CYP7A1 (Cytochrome P450 7A1) in Homo sapiens

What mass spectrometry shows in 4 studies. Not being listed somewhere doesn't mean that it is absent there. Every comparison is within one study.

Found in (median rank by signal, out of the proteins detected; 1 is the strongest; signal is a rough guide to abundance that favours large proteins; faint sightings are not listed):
* liver [no. 2500 of 6300 (2 studies, 1100 to 4000)]

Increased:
* liver tissue from patients with hepatocellular carcinoma | hepatocellular carcinoma tumor vs adjacent non-tumor tissue | 4.6× (n=124)
* fresh-frozen tumour tissue from patients with liver or bile duct cancers | hepatocellular carcinoma vs intrahepatic cholangiocarcinoma on normal liver | 17× (n=6)